Protein NDNF (Ndnf) in Mus musculus

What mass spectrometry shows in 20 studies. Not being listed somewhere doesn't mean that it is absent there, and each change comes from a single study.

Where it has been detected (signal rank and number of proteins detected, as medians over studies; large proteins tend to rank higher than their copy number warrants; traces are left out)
• nucleus pulposus: #710 of 4300 (1 study)
• left atrium: #2200 of 5300 (2 studies, 1600 to 2800)
• primary neurons: #3000 of 9200 (1 study)
• cortical neurons: #3000 of 6600 (2 studies)
• lung: #3200 of 7300 (8 studies, middle half 2700 to 4400)
• cortical GFP-negative cells: #2800 of 4700 (1 study)
• right atrium: #3500 of 5500 (2 studies, 3500 to 3600)
• retina: #4800 of 7300 (1 study)

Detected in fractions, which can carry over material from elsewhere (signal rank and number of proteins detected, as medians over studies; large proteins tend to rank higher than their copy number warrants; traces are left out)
• lung, extracellular vesicles: #780 of 2600 (1 study)

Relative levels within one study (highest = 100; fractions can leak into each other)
• left atrium 100, right atrium 12, right ventricle 3, left ventricle 2

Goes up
• bleomycin vs saline, in Vcan heterozygous mice [lung tissue of mice]: 1.8x (n=3)

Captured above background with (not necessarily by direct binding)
• LysoTag lysosome IP vs mock IP, wild-type VPS35 [anti-HA pull-downs from immortalized mouse embryonic fibroblasts]: quantified only in WT lysosome IP (n=6)

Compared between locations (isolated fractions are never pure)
• left atrium vs left ventricle [heart tissue of mice]: 66x higher (n=3)
• lung vs liver, ZT7 [Mus musculus nuclear extract]: quantified only in Lung ZT7 (n=3)
• lung vs liver, ZT10 [Mus musculus nuclear extract]: quantified only in Lung ZT10 (n=3)